## Arabidopsis thaliana APM1 (Aminopeptidase M1)

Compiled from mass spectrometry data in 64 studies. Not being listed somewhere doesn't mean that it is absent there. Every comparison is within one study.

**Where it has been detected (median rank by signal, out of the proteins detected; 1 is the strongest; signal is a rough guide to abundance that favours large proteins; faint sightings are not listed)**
leaf epidermis — rank 87 of 3700 (1 study)
leaf epidermis (Arabidopsis thaliana with Fusarium graminearum) — rank 110 of 3600 (1 study)
whole plant — rank 340 of 4600 (5 studies, 200 to 3800)
cell suspension culture — rank 500 of 4800 (1 study)
root — rank 620 of 5700 (6 studies, 280 to 850)
seedling — rank 560 of 4000 (19 studies, middle half 390 to 680)
cultured cells — rank 550 of 3500 (3 studies, 310 to 1700)
seed — rank 640 of 4400 (2 studies, 500 to 780)
seedling (Arabidopsis thaliana with Actinacidiphila cocklensis) — rank 530 of 2400 (1 study)
seedling (Arabidopsis thaliana with Actinacidiphila bryophytorum) — rank 540 of 2400 (1 study)
leaf — rank 570 of 2600 (14 studies, middle half 380 to 880)
shoot — rank 780 of 4400 (5 studies, 410 to 1200)
mature pollen — rank 830 of 3700 (1 study)
dry seed — rank 760 of 2800 (1 study)
rosette — rank 950 of 3100 (4 studies, 680 to 1500)
embryo — rank 1200 of 1900 (1 study)

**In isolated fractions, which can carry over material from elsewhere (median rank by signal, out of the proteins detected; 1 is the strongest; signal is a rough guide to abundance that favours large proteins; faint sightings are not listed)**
hypocotyl, cytosol — rank 120 of 2900 (1 study)
cotyledon, soluble fraction — rank 110 of 1800 (1 study)
leaf, apoplastic fluid — rank 190 of 1300 (1 study)
leaf apoplast, apoplastic fluid — rank 230 of 1800 (1 study)
seed, polysomes — rank 420 of 5300 (1 study)
leaf apoplast, apoplastic fluid (Arabidopsis thaliana with Albugo candida) — rank 280 of 2000 (1 study)
leaf apoplast, apoplastic fluid (Arabidopsis thaliana with Albugo laibachii) — rank 290 of 2000 (1 study)
seed, monosomes — rank 600 of 6300 (1 study)
leaf, membranes — rank 670 of 2600 (1 study)
cell suspension culture, soluble fraction — rank 1400 of 6000 (1 study)

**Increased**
rosette leaves of hydroponically grown Arabidopsis thaliana Col-0 plants | iron deficiency vs control | 1.6-fold (n=4)
rosette leaves of hydroponically grown Arabidopsis thaliana Col-0 plants | simultaneous copper and iron deficiency vs control | 1.5-fold (n=4)
seeds of Arabidopsis thaliana Col-0 | 26 h vs 6 h after imbibition | 7.7-fold (n=3)
seedlings of Arabidopsis thaliana Col-0 | gun1-101 clpc1 double mutant (20 days) vs wild type (11 days) | 1.5-fold (n=3)
whole Arabidopsis thaliana plants | var1-1 mutant vs wild type, under cold stress at 12 °C | 1.6-fold (n=3)
Arabidopsis thaliana plants | carbon starvation vs control with carbon, in atg5 knockout | 1.6-fold (n=4)
Arabidopsis thaliana plants | carbon starvation vs control with carbon, in atg7 knockout | 1.6-fold (n=4)
Arabidopsis thaliana plants | carbon starvation vs control with carbon, in atg8 nine-gene mutant | 1.7-fold (n=4)

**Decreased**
seeds of Arabidopsis thaliana Col-0 | 48 h vs 26 h after imbibition | 1.5-fold (n=3)
seeds of Arabidopsis thaliana Col-0 | 72 h vs 48 h after imbibition | 4.9-fold (n=3)